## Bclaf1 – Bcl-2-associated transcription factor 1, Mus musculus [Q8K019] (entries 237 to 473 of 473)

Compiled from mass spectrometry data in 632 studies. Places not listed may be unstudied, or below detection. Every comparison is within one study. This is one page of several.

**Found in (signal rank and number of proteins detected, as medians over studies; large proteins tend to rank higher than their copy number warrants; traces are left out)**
- pancreatic cancer organoids: #2200 of 5100 (1 study)
- primary hepatocytes: #2200 of 4900 (2 studies, 980 to 3400)
- superior mesenteric artery: #1600 of 2400 (1 study)
- CT26 cells: #1500 of 2100 (1 study)
- heart: #2200 of 4700 (16 studies, middle half 1600 to 2800)
- colon: #2100 of 4400 (8 studies, middle half 1600 to 2500)
- activated T cells: #1500 of 2300 (1 study)
- subcutaneous adipose tissue: #2600 of 6200 (2 studies, 2100 to 3000)
- KPK cells: #2000 of 3700 (1 study)
- brain endothelial cells: #2200 of 4300 (5 studies, 640 to 2900)
- intestinal crypts: #2000 of 3800 (2 studies, 1800 to 2200)
- muscle: #2000 of 3500 (1 study)
- Purkinje cells: #1700 of 2600 (1 study)
- Pfa1 cells: #2100 of 4100 (1 study)
- peritoneal macrophages: #2900 of 6800 (1 study)
- small intestine: #2700 of 6000 (2 studies, 790 to 4600)
- preosteoclasts: #2600 of 5600 (1 study)
- sperm: #2200 of 4000 (2 studies, 1400 to 3000)
- mini-oocytes: #2800 of 6000 (1 study)
- cortical cultures (Mus musculus with Human alphaherpesvirus 1): #2300 of 4100 (1 study)
- Hoxb8-derived neutrophils: #2300 of 3900 (1 study)
- right atrium: #2700 of 5500 (2 studies, 2100 to 3300)
- cecum: #2400 of 4200 (1 study)
- late 2-cell embryo: #2700 of 5200 (2 studies, 2200 to 3100)
- left atrium: #2700 of 5300 (2 studies, 2100 to 3300)
- cortex: #2400 of 4200 (1 study)
- submandibular gland: #2400 of 3900 (1 study)
- gonadal white adipocytes: #3400 of 7600 (1 study)
- muscle-tendon junction: #2200 of 3400 (1 study)
- soleus muscle: #2700 of 4800 (3 studies, 2400 to 2700)
- cortico-hippocampal neurons: #2400 of 3800 (1 study)
- spinal cord: #2300 of 3500 (3 studies, 2100 to 3600)
- brown adipose tissue: #2900 of 5300 (7 studies, 1200 to 4000)
- adipose tissue: #3200 of 6500 (1 study)
- heart left ventricle: #2900 of 5000 (3 studies, 1100 to 3100)
- liver-recruited macrophages: #2800 of 4600 (1 study)
- alveolar macrophages: #2600 of 4000 (1 study)
- tendon: #2500 of 3600 (1 study)
- cultured hippocampal neurons: #2800 of 4400 (1 study)
- right ventricle: #3000 of 4800 (2 studies, 2600 to 3400)
- brainstem: #3100 of 5000 (2 studies, 2100 to 4100)
- retinal progenitor cells: #3100 of 4700 (1 study)
- left ventricle: #3100 of 4900 (3 studies, 2800 to 3400)

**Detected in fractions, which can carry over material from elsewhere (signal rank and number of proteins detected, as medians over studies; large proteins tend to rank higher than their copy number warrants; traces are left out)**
- forebrain excitatory neurons, nucleus: #42 of 2100 (1 study)
- pluripotent stem cells, chromatin: #69 of 5600 (1 study)
- brain, RNA-bound proteins (XRNAX): #32 of 670 (1 study)
- liver, pericentric heterochromatin: #60 of 2100 (1 study)
- C2C12 cells, nucleus: #100 of 5800 (1 study)
- brain, nucleus: #88 of 3100 (1 study)
- liver, nucleus: #97 of 2800 (1 study)
- embryonic stem cells, chromatin: #120 of 3400 (6 studies, 33 to 320)
- brain, pericentric heterochromatin: #110 of 2800 (1 study)
- early differentiated embryonic stem cells, chromatin: #150 of 4200 (1 study)
- iKras PDAC cells, RNA-bound proteins (OOPS interface): #130 of 2200 (1 study)
- leptotene/zygotene spermatocytes, chromatin: #120 of 1700 (1 study)
- embryonic stem cells, nucleus: #190 of 4200 (3 studies, 140 to 730)
- embryonic fibroblasts, chromatin gradient fraction 3: #99 of 990 (1 study)
- embryonic stem cells, nuclear extract: #180 of 3200 (2 studies, 170 to 200)
- embryonic fibroblasts, chromatin gradient fraction 2: #140 of 1900 (1 study)
- epiblast stem cells, chromatin: #210 of 4000 (1 study)
- pachytene/diplotene/diakinesis spermatocytes, chromatin: #220 of 2000 (1 study)
- prostate dorsolateral lobe, extracellular matrix: #170 of 1200 (1 study)
- embryonic stem cells, mitotic chromosomes: #340 of 3100 (1 study)
- embryonic fibroblasts, chromatin gradient fraction 4: #280 of 1900 (1 study)
- mesothelial cells, membranes: #530 of 6000 (1 study)
- small intestinal epithelial cells, membranes: #590 of 6400 (1 study)
- hepatic stellate cells, membranes: #510 of 3900 (1 study)
- kidney, nuclear extract: #860 of 7200 (1 study)
- dental epithelium, nucleus: #460 of 2000 (1 study)
- bone marrow, membranes: #950 of 8500 (1 study)
- retina outer nuclear layer, outer nuclear layer: #590 of 3200 (1 study)
- bone marrow, cytoplasm: #920 of 7300 (1 study)
- liver, nuclear extract: #910 of 6500 (1 study)
- mesothelial cells, cytosol: #880 of 4200 (1 study)
- bone marrow-derived dendritic cells, phagosomes: #660 of 2300 (1 study)
- spinal cord, insoluble fraction: #940 of 3800 (1 study)
- stem cells, chromatin: #1100 of 4300 (1 study)
- cerebral cortex, cytosol: #1600 of 8200 (1 study)
- bone marrow neutrophils, neutrophil extracellular traps: #1200 of 4600 (1 study)
- bone marrow neutrophils, neutrophil extracellular traps (Mus musculus with SFTS virus): #1200 of 4200 (1 study)
- retina, membranes: #1200 of 4200 (1 study)
- brain, synaptoneurosomes: #1300 of 4300 (1 study)
- hippocampus, cytosol: #1700 of 7800 (1 study)
- lung, nuclear extract: #1700 of 7400 (1 study)
- cerebral cortex, synaptoneurosomes: #2000 of 8600 (1 study)
- cortical neuron soma, soma: #1700 of 5800 (1 study)

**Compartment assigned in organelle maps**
- nucleus: liver, RAW264.7 cells

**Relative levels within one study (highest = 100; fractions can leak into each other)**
- blastocyst 100, morula 75, 8-cell embryo 61, 4-cell embryo 47, down to MII oocytes 17
- microglia 100, BV-2 cells 42, cultured microglia 22
- small intestine 100, large intestine 96, kidney 92, liver 83, down to skeletal muscle 38
- paw skin 100, sciatic nerve 47, dorsal root ganglion 37, dorsal spinal cord 28
- fractions of neural stem cells: nucleus 100, whole 39, cytosol 31

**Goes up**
- B cells purified from lymph nodes of adult C57BL/6 mice; anti-IgM + IL-4 (40 h) vs naive: 1.6× (n=3)
- blastocysts from C57BL/6J female x PWK/PhJ male mice, cultured in vitro from 8-cell embryos vs full-grown oocytes of C57BL/6J female mice; blastocyst vs full-grown oocyte: 44× (n=2)
- cultured mouse cells with mutant ZNG1 vs cultured mouse cells with wild-type ZNG1; ZNG1 mutant vs wild type, both with Beng50: 1.5× (n=4)
- intestinal epithelial cells isolated from the colon of mice; wild-type Citrobacter rodentium infection vs uninfected: 1.5× (n=2)
- mouse oocytes and preimplantation embryos; late 2-cell embryo vs late 1-cell embryo: 1.6× (n=3)
- liver of C57BL/6N-background mice; Apc/Smad4 intestinal cancer cachexia vs wild-type littermates, females: 1.3× (n=2)
- cultured primary mouse mast cells; IgE and IL-4 vs untreated: 1.6× (n=4)
- mouse NIH-3T3 fibroblasts; valinomycin vs vehicle: 2.1× (n=3)
- right ventricle of mice; Pkp2 conditional knockout vs control: 1.4× (n=5)
- right ventricle of adult mice; chronic hypoxia vs standard chow diet (normoxia): 1.8× (n=4)
- sciatic nerve of 4-week-old male mice; spared nerve injury vs sham surgery, 14 days after: 1.5× (n=6)

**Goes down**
- brain of C57BL/6J mice; 4 weeks vs 1 week of age: 1.8× (n=9)
- sorted Lin-Sca1+c-Kit+ hematopoietic stem and progenitor cells from E14.5 fetal liver of mice; Becn1 knockout vs wild type, E14.5: 13× (n=4)
- neutrophils differentiated from mouse Hoxb8 cells for 4 days vs mouse Hoxb8 cell-derived progenitors, before differentiation; day 4 neutrophils vs day 0 progenitors, control cells: 2.2× (n=3)
- inguinal white adipose tissue of adult male C57BL/6J mice; high-fat diet-induced obesity vs chow-fed control: 1.8× (n=5)
- mini-gut organoids grown from mouse Lgr5+ intestinal stem cells in Matrigel; differentiated enterocyte-like state (Wnt inhibition with IWP-2) vs crypt-like state (Wnt stimulation with CHIR99021): 1.7× (n=3)
- mini-gut organoids grown in Matrigel from mouse Lgr5+ intestinal stem cells; differentiated (Wnt inhibition, IWP-2) vs crypt-like (Wnt stimulation, CHIR99021): 1.7× (n=3)
- kidney of C57BL/6J mice; 4 weeks vs 1 week of age: 2.3× (n=10)
- oocytes isolated from mouse ovaries; postnatal day 15 vs day 10: 2.8× (n=6)
- pancreatic islets of female mice; beta-cell Vps41 knockout vs floxed control: 1.7× (n=3)
- primary hepatocytes isolated from liver of adult male C57BL/6NTac mice and 2D-cultured vs liver of adult male C57BL/6NTac mice; 24 h 2D culture of primary hepatocytes vs whole liver: 2.4× (n=8)
- microvesicles isolated from culture medium of mouse RAW 264.7 macrophages; Mycobacterium abscessus infection vs uninfected: 1.6× (n=3)

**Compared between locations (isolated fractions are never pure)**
- Mus musculus; brain capillary fraction vs whole brain lysate: 2.5× higher (n=4)
- Mus musculus; isolated brain endothelial cells vs full brain tissue: 1.8× higher (n=4)
- fractions of E14 mouse embryonic stem cells; nuclear extract vs cytosolic fraction: 24× higher (n=2)
- Mus musculus; liver vs brain: 1.6× lower (n=2)
- Mus musculus nuclear extract; lung vs liver, ZT7: 3.1× lower (n=3)
- Mus musculus; mesangial cells vs endothelial cells: 1.6× lower (n=5)
- mouse neural stem cells; nucleus vs whole cell input: 2.6× higher (n=4)
- mouse neural stem cells; nucleus vs cytosol: 3× higher (n=4)
- Mus musculus; podocytes vs endothelial cells: 1.7× lower (n=5)
- Mus musculus; outer nuclear layer vs photoreceptor segments, in control mice: 11× higher (n=6)
- heart tissue of mice; right atrium vs right ventricle: 1.7× higher (n=3)
- Mus musculus T-cell blasts; exosomes vs parental cell lysate: 18× lower (n=3)
- Mus musculus T-cell blasts; exosomes vs parental cell lysate: quantified only in CD8 T cells (n=3)

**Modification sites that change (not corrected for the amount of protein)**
- S122 phosphorylation (Q8K019): Erk1-knockout, Erk2-null mouse embryonic stem cells expressing analogue-sensitive Erk2 Q103A and inducible cRAF-ErT2; 4OHT induction of cRAF-ErT2 (2 h) vs non-induced, both with DMSO: 2.7× lower (n=3)
- S125 phosphorylation (Q8K019): Erk1-knockout, Erk2-null mouse embryonic stem cells expressing analogue-sensitive Erk2 Q103A and inducible cRAF-ErT2; 4OHT induction of cRAF-ErT2 (2 h) vs non-induced, both with DMSO: 3.6× lower (n=3)
- S127 phosphorylation (Q8K019): Erk1-knockout, Erk2-null mouse embryonic stem cells expressing analogue-sensitive Erk2 Q103A and inducible cRAF-ErT2; 4OHT induction of cRAF-ErT2 (2 h) vs non-induced, both with DMSO: 3.9× lower (n=3)
- S148 phosphorylation (Q8K019): Erk1-knockout, Erk2-null mouse embryonic stem cells expressing analogue-sensitive Erk2 Q103A and inducible cRAF-ErT2; 4OHT induction of cRAF-ErT2 (2 h) vs non-induced, both with DMSO: 1.4× lower (n=3)
- S153 phosphorylation (Q8K019): quiescent primary lung fibroblasts from mice, grown to confluence in culture; 450 mOsm/l medium vs 350 mOsm/l control, both at 37 °C: 1.8× lower (n=2)
- S153 phosphorylation (Q8K019): quiescent primary lung fibroblasts from mice, grown to confluence in culture; 32 °C vs 37 °C, both in 350 mOsm/l medium: 2× lower (n=2)
- S177 phosphorylation (Q8K019): mouse 3T3-L1 adipocytes differentiated in culture; dexamethasone vs untreated, both insulin-stimulated: 1.7× higher (n=4)
- S177 phosphorylation (Q8K019): mouse 3T3-L1 adipocytes differentiated in culture; antimycin A vs untreated, both insulin-stimulated: 1.5× higher (n=4)
- S177 phosphorylation (Q8K019): mouse 3T3-L1 adipocytes differentiated in culture; dexamethasone vs untreated, both unstimulated: 1.5× higher (n=4)
- S177 phosphorylation (Q8K019): mouse embryonic stem cells grown in SILAC medium; etoposide (0.5 µM, 4 h) vs untreated: 2.1× lower (n=2)
- S177 phosphorylation (Q8K019): hearts of 15-week-old male FVB mice; ErbB2 knock-in with ERRα knockout vs wild type: 1.8× higher (n=5)
- S183 phosphorylation (Q8K019): mouse Ba/F3 pro-B cells expressing JAK2; JAK2 V617F vs wild-type JAK2, both untreated: 3.7× lower (n=4)
- S183 phosphorylation (Q8K019): mouse Ba/F3 pro-B cells expressing JAK2; EPO vs untreated, wild-type JAK2: 1.6× lower (n=4)
- S183 phosphorylation (Q8K019): mouse Ba/F3 pro-B cells expressing JAK2 V617F; MEK inhibitor vs DMSO: quantified only in DMSO (n=4)
- S183 phosphorylation (Q8K019): hippocampus of adult male C57BL/6N mice; pilocarpine-induced status epilepticus vs mock treatment, both 4 h after, diazepam given to both: 2.1× higher (n=4)
- S183 phosphorylation (Q8K019): BRCA1-deficient KB1P mammary tumours of mice; 15 Gy irradiation vs no irradiation, PARPi-naive tumours: 3.7× higher (n=12)
- S183 phosphorylation (Q8K019): BRCA1-deficient KB1P mammary tumours of mice; 15 Gy irradiation vs no irradiation, PARPi-resistant tumours: 4.9× higher (n=12)
- S196 phosphorylation (Q8K019): mouse 3T3-L1 adipocytes differentiated in culture; dexamethasone vs untreated, both insulin-stimulated: 1.5× higher (n=4)
- S196 phosphorylation (Q8K019): mouse Ba/F3 pro-B cells expressing JAK2; JAK2 V617F vs wild-type JAK2, both untreated: 4.5× higher (n=4)
- S196 phosphorylation (Q8K019): mouse Ba/F3 pro-B cells expressing JAK2; EPO vs untreated, wild-type JAK2: 4.6× higher (n=4)
- S196 phosphorylation (Q8K019): mouse Ba/F3 pro-B cells expressing JAK2; ruxolitinib and EPO vs EPO alone, wild-type JAK2: 1.7× lower (n=4)
- S196 phosphorylation (Q8K019): mouse embryonic stem cells (E14TG2a) differentiated towards epiblast-like cells; 6 h of epiblast-like cell induction vs untreated: 5.9× lower (n=4)
- S196 phosphorylation (Q8K019): cultured hippocampal neurons from mouse embryos (DIV21); high KCl (56 mM, 5 min) vs low KCl (5.6 mM, 5 min): 1.7× higher (n=4)
- S196 phosphorylation (Q8K019): mouse NIH3T3 cell clones stably expressing human Erk1; day 3 vs day 1 after plating, Erk1 R84H: 6.2× higher (n=3)
- S198 phosphorylation (Q8K019): mouse 3T3-L1 adipocytes differentiated in culture; dexamethasone vs untreated, both insulin-stimulated: 1.9× higher (n=4)
- S198 phosphorylation (Q8K019): mouse 3T3-L1 adipocytes differentiated in culture; antimycin A vs untreated, both insulin-stimulated: 1.9× higher (n=4)
- S198 phosphorylation (Q8K019): mouse 3T3-L1 adipocytes differentiated in culture; dexamethasone vs untreated, both unstimulated: 1.8× higher (n=4)
- S198 phosphorylation (Q8K019): mouse Ba/F3 pro-B cells expressing JAK2; EPO vs untreated, wild-type JAK2: 1.7× higher (n=4)
- S198 phosphorylation (Q8K019): mouse Ba/F3 pro-B cells expressing JAK2; ruxolitinib and EPO vs EPO alone, wild-type JAK2: 1.8× lower (n=4)
- S198 phosphorylation (Q8K019): cultured hippocampal neurons from mouse embryos (DIV21); high KCl (56 mM, 5 min) vs low KCl (5.6 mM, 5 min): 1.9× higher (n=4)
- S198 phosphorylation (Q8K019): hippocampus of adult male C57BL/6N mice; pilocarpine-induced status epilepticus vs mock treatment, both 4 h after, diazepam given to both: 1.4× lower (n=4)
- S221 phosphorylation (Q8K019): mouse NIH3T3 cell clones stably expressing human Erk1; day 3 vs day 1 after plating, Erk1 R84H: 2.4× higher (n=3)
- S227 phosphorylation (Q8K019): mouse Ba/F3 pro-B cells expressing JAK2 V617F; Ybx1 shRNA knockdown vs non-targeting shRNA: 1.8× higher (n=4)
- S227 phosphorylation (Q8K019): Erk1-knockout, Erk2-null mouse embryonic stem cells expressing analogue-sensitive Erk2 Q103A and inducible cRAF-ErT2; 4OHT induction of cRAF-ErT2 (2 h) vs non-induced, both with DMSO: 1.4× lower (n=3)
- S229 phosphorylation (Q8K019): mouse Ba/F3 pro-B cells expressing JAK2 V617F; Ybx1 shRNA knockdown vs non-targeting shRNA: 2.3× higher (n=4)
- S229 phosphorylation (Q8K019): Erk1-knockout, Erk2-null mouse embryonic stem cells expressing analogue-sensitive Erk2 Q103A and inducible cRAF-ErT2; 4OHT induction of cRAF-ErT2 (2 h) vs non-induced, both with DMSO: 1.5× lower (n=3)
- S229 phosphorylation (Q8K019): Erk1-knockout, Erk2-null mouse embryonic stem cells expressing analogue-sensitive Erk2 Q103A and inducible cRAF-ErT2; 1-NM-PP1 vs DMSO pretreatment, both with 4OHT induction: 1.5× higher (n=3)
- S23 phosphorylation (Q8K019): mouse 3T3-L1 adipocytes differentiated in culture; chronic insulin vs untreated, both insulin-stimulated: 1.7× higher (n=4)
- S25 phosphorylation (Q8K019): mouse 3T3-L1 adipocytes differentiated in culture; chronic insulin vs untreated, both insulin-stimulated: 1.7× higher (n=4)
- S258 phosphorylation (Q8K019): ULK1/ULK2 double knockout mouse embryonic fibroblasts; HBSS starvation (1 h) vs fed DMEM, in ULK1-re-expressing cells: 3× higher (n=5)
- S261 phosphorylation (Q8K019): ULK1/ULK2 double knockout mouse embryonic fibroblasts; HBSS starvation (1 h) vs fed DMEM, in ULK1-re-expressing cells: 3.8× higher (n=5)
- S261 phosphorylation (Q8K019): cultured hippocampal neurons from mouse embryos (DIV21); high KCl (56 mM, 5 min) vs low KCl (5.6 mM, 5 min): 1.8× higher (n=4)
- S263 phosphorylation (Q8K019): mouse 3T3-L1 adipocytes differentiated in culture; LY2090314 (100 nM, 20 min) vs DMSO: 4.6× lower (n=4)
- S263 phosphorylation (Q8K019): ULK1/ULK2 double knockout mouse embryonic fibroblasts; HBSS starvation (1 h) vs fed DMEM, in ULK1-re-expressing cells: 2.9× higher (n=5)
- S263 phosphorylation (Q8K019): mouse embryonic stem cells (E14TG2a) differentiated towards epiblast-like cells; 5 min of epiblast-like cell induction vs untreated: 88× lower (n=4)
- S263 phosphorylation (Q8K019): mouse embryonic stem cells (E14TG2a) differentiated towards epiblast-like cells; 1 h of epiblast-like cell induction vs untreated: 110× lower (n=4)
- S263 phosphorylation (Q8K019): mouse embryonic stem cells (E14TG2a) differentiated towards epiblast-like cells; 24 h of epiblast-like cell induction vs untreated: 58× lower (n=4)
- S267 phosphorylation (Q8K019): mouse Ba/F3 pro-B cells expressing JAK2 V617F; MEK inhibitor vs DMSO: 2× lower (n=4)
- S267 phosphorylation (Q8K019): mouse Ba/F3 pro-B cells expressing JAK2 V617F; Ybx1 shRNA knockdown vs non-targeting shRNA: 1.6× higher (n=4)
- S27 phosphorylation (Q8K019): mouse 3T3-L1 adipocytes differentiated in culture; chronic insulin vs untreated, both insulin-stimulated: 1.7× higher (n=4)
- S275 phosphorylation (Q8K019): mouse Ba/F3 pro-B cells expressing JAK2; JAK2 V617F vs wild-type JAK2, both untreated: 2.9× higher (n=4)
- S275 phosphorylation (Q8K019): mouse Ba/F3 cells expressing FLT3-ITD with the insertion in the juxtamembrane domain; quizartinib (1.5 h) vs untreated: 4.2× lower (n=4)
- S284 phosphorylation (Q8K019): mouse 3T3-L1 adipocytes differentiated in culture; dexamethasone vs untreated, both insulin-stimulated: 1.8× higher (n=4)
- S284 phosphorylation (Q8K019): mouse 3T3-L1 adipocytes differentiated in culture; antimycin A vs untreated, both insulin-stimulated: 1.6× higher (n=4)
- S284 phosphorylation (Q8K019): mouse 3T3-L1 adipocytes differentiated in culture; dexamethasone vs untreated, both unstimulated: 1.6× higher (n=4)
- S284 phosphorylation (Q8K019): quiescent primary lung fibroblasts from mice, grown to confluence in culture; 32 °C vs 37 °C, both in 350 mOsm/l medium: 1.4× higher (n=2)
- S289 phosphorylation (Q8K019): mouse 3T3-L1 adipocytes differentiated in culture; dexamethasone vs untreated, both insulin-stimulated: 1.8× higher (n=4)
- S289 phosphorylation (Q8K019): mouse 3T3-L1 adipocytes differentiated in culture; antimycin A vs untreated, both insulin-stimulated: 1.6× higher (n=4)
- S289 phosphorylation (Q8K019): mouse 3T3-L1 adipocytes differentiated in culture; dexamethasone vs untreated, both unstimulated: 1.6× higher (n=4)
- S289 phosphorylation (Q8K019): liver of adult male fasted mice with inducible hepatocyte-specific Lkb1 deletion or Cre-negative Lkb1 flox littermate controls; hepatocyte Lkb1 knockout vs wild type, fasted: 11× lower (n=4)
- S289 phosphorylation (Q8K019): quiescent primary lung fibroblasts from mice, grown to confluence in culture; 32 °C vs 37 °C, both in 350 mOsm/l medium: 1.4× higher (n=2)
- S29 phosphorylation (Q8K019): mouse 3T3-L1 adipocytes differentiated in culture; chronic insulin vs untreated, both insulin-stimulated: 1.9× higher (n=4)
- S296 phosphorylation (Q8K019): quiescent primary lung fibroblasts from mice, grown to confluence in culture; 32 °C vs 37 °C, both in 350 mOsm/l medium: 1.9× higher (n=2)
- S299 phosphorylation (Q8K019): mouse Ba/F3 pro-B cells expressing JAK2; ruxolitinib and EPO vs EPO alone, wild-type JAK2: 1.8× lower (n=4)
- S395 phosphorylation (Q8K019): mouse 3T3-L1 adipocytes differentiated in culture; dexamethasone vs untreated, both insulin-stimulated: 1.6× higher (n=4)
- S395 phosphorylation (Q8K019): brain (anterior left hemisphere) of mice; P301S (PS19) tauopathy model vs wild type: 1.7× lower (n=4)
- S412 phosphorylation (Q8K019): hippocampus of adult male C57BL/6N mice; pilocarpine-induced status epilepticus vs mock treatment, both 4 h after, diazepam given to both: 1.6× lower (n=4)
- S420 phosphorylation (Q8K019): mouse NIH3T3 cell clones stably expressing human Erk1; day 3 vs day 1 after plating, Erk1 R84H: 18× lower (n=3)
- S494 phosphorylation (Q8K019): mouse 3T3-L1 adipocytes differentiated in culture; dexamethasone vs untreated, both insulin-stimulated: 1.7× higher (n=4)
- S494 phosphorylation (Q8K019): mouse 3T3-L1 adipocytes differentiated in culture; TNF vs untreated, both insulin-stimulated: 1.6× higher (n=4)
- S494 phosphorylation (Q8K019): mouse 3T3-L1 adipocytes differentiated in culture; dexamethasone vs untreated, both unstimulated: 1.7× higher (n=4)
- S494 phosphorylation (Q8K019): mouse Ba/F3 pro-B cells expressing JAK2; JAK2 V617F vs wild-type JAK2, both untreated: 1.7× lower (n=4)
- S500 phosphorylation (Q8K019): mouse Ba/F3 pro-B cells expressing JAK2; JAK2 V617F vs wild-type JAK2, both untreated: quantified only in WT untreated (n=4)
- S500 phosphorylation (Q8K019): ULK1/ULK2 double knockout mouse embryonic fibroblasts; HBSS starvation (1 h) vs fed DMEM, in ULK1-re-expressing cells: 1.5× higher (n=5)
- S510 phosphorylation (Q8K019): mouse 3T3-L1 adipocytes differentiated in culture; dexamethasone vs untreated, both insulin-stimulated: 1.7× higher (n=4)
- S523 phosphorylation (Q8K019): mouse NIH3T3 cell clones stably expressing human Erk1; day 3 vs day 1 after plating, Erk1 R84H: 4.5× lower (n=3)
- S529 phosphorylation (Q8K019): mouse 3T3-L1 adipocytes differentiated in culture; dexamethasone vs untreated, both insulin-stimulated: 2× higher (n=4)
- S529 phosphorylation (Q8K019): mouse 3T3-L1 adipocytes differentiated in culture; dexamethasone vs untreated, both unstimulated: 1.6× higher (n=4)
- S529 phosphorylation (Q8K019): mouse Ba/F3 pro-B cells expressing JAK2; EPO vs untreated, wild-type JAK2: 1.9× higher (n=4)
- S529 phosphorylation (Q8K019): mouse Ba/F3 pro-B cells expressing JAK2; ruxolitinib and EPO vs EPO alone, wild-type JAK2: 1.7× lower (n=4)
- S529 phosphorylation (Q8K019): quiescent primary lung fibroblasts from mice, grown to confluence in culture; 32 °C vs 37 °C, both in 350 mOsm/l medium: 1.5× higher (n=2)
- S529 phosphorylation (Q8K019): striatum of mice; low dose SKF vs vehicle: 3× lower (n=4)
- S646 phosphorylation (Q8K019): quiescent primary lung fibroblasts from mice, grown to confluence in culture; 32 °C vs 37 °C, both in 350 mOsm/l medium: 1.7× lower (n=2)
- S656 phosphorylation (Q8K019): mouse 3T3-L1 adipocytes differentiated in culture; dexamethasone vs untreated, both insulin-stimulated: 1.8× higher (n=4)
- S656 phosphorylation (Q8K019): mouse 3T3-L1 adipocytes differentiated in culture; dexamethasone vs untreated, both unstimulated: 1.5× higher (n=4)
- S656 phosphorylation (Q8K019): mouse Ba/F3 pro-B cells expressing JAK2 V617F; Ybx1 shRNA knockdown vs non-targeting shRNA: 1.6× lower (n=4)
- S688 phosphorylation (Q8K019): mouse 3T3-L1 adipocytes differentiated in culture; chronic insulin vs untreated, both insulin-stimulated: 2.3× lower (n=4)
- S688 phosphorylation (Q8K019): mouse 3T3-L1 adipocytes differentiated in culture; dexamethasone vs untreated, both insulin-stimulated: 1.8× higher (n=4)
- S688 phosphorylation (Q8K019): cultured hippocampal neurons from mouse embryos (DIV21); high KCl (56 mM, 5 min) vs low KCl (5.6 mM, 5 min): 1.4× higher (n=4)
- S752 phosphorylation (Q8K019): mouse Ba/F3 pro-B cells expressing JAK2 V617F; Ybx1 shRNA knockdown vs non-targeting shRNA: 1.8× higher (n=4)
- S756 phosphorylation (Q8K019): Erk1-knockout, Erk2-null mouse embryonic stem cells expressing analogue-sensitive Erk2 Q103A and inducible cRAF-ErT2; 4OHT induction of cRAF-ErT2 (2 h) vs non-induced, both with DMSO: 1.9× lower (n=3)
- S758 phosphorylation (Q8K019): mouse Ba/F3 pro-B cells expressing JAK2; JAK2 V617F vs wild-type JAK2, both untreated: quantified only in WT untreated (n=4)
- S759 phosphorylation (Q8K019): hippocampus of adult male C57BL/6N mice; pilocarpine-induced status epilepticus vs mock treatment, both 4 h after, diazepam given to both: 1.6× lower (n=4)
- S759 phosphorylation (Q8K019): mouse NMuMG mammary epithelial cells stably expressing the indicated construct; full-length Fgfr2 overexpression vs GFP: quantified only in Fgfr2-FL (n=4)
- S883 phosphorylation (Q8K019): hippocampus of adult male C57BL/6N mice; pilocarpine-induced status epilepticus vs mock treatment, both 4 h after, diazepam given to both: 1.6× lower (n=4)
- T190 phosphorylation (Q8K019): mouse Ba/F3 pro-B cells expressing JAK2 V617F; MEK inhibitor vs DMSO: quantified only in DMSO (n=4)
- T190 phosphorylation (Q8K019): mouse NIH3T3 cell clones stably expressing human Erk1; BVD-523 vs no inhibitor, wild-type Erk1, day 3: 4.4× higher (n=3)
- T256 phosphorylation (Q8K019): mouse 3T3-L1 adipocytes differentiated in culture; antimycin A vs untreated, both insulin-stimulated: 1.8× higher (n=4)
- T303 phosphorylation (Q8K019): mouse Ba/F3 pro-B cells expressing JAK2; ruxolitinib and EPO vs EPO alone, wild-type JAK2: 1.7× lower (n=4)
- T305 phosphorylation (Q8K019): mouse 3T3-L1 adipocytes differentiated in culture; TNF vs untreated, both insulin-stimulated: 1.7× higher (n=4)
- T305 phosphorylation (Q8K019): quiescent primary lung fibroblasts from mice, grown to confluence in culture; 450 mOsm/l medium vs 350 mOsm/l control, both at 37 °C: 2.2× lower (n=2)
- T305 phosphorylation (Q8K019): mouse NIH3T3 cell clones stably expressing human Erk1; day 3 vs day 1 after plating, wild-type Erk1: 2.6× lower (n=3)
- T305 phosphorylation (Q8K019): mouse NIH3T3 cell clones stably expressing human Erk1; day 3 vs day 1 after plating, Erk1 R84H: 2.9× lower (n=3)
- T339 phosphorylation (Q8K019): cultured hippocampal neurons from mouse embryos (DIV21); high KCl (56 mM, 5 min) vs low KCl (5.6 mM, 5 min): 1.7× higher (n=4)
- T400 phosphorylation (Q8K019): mouse 3T3-L1 adipocytes differentiated in culture; dexamethasone vs untreated, both insulin-stimulated: 2× higher (n=4)
- T400 phosphorylation (Q8K019): mouse 3T3-L1 adipocytes differentiated in culture; antimycin A vs untreated, both insulin-stimulated: 1.8× higher (n=4)
- T400 phosphorylation (Q8K019): mouse 3T3-L1 adipocytes differentiated in culture; dexamethasone vs untreated, both unstimulated: 1.7× higher (n=4)
- T403 phosphorylation (Q8K019): quiescent primary lung fibroblasts from mice, grown to confluence in culture; 450 mOsm/l medium vs 350 mOsm/l control, both at 37 °C: 1.5× lower (n=2)
- T839 phosphorylation (Q8K019): mouse NIH3T3 cell clones stably expressing human Erk1; day 3 vs day 1 after plating, Erk1 R84S: 3.7× lower (n=3)
- Y133 phosphorylation (Q8K019): mouse 3T3-L1 adipocytes differentiated in culture; dexamethasone vs untreated, both unstimulated: 6.4× higher (n=4)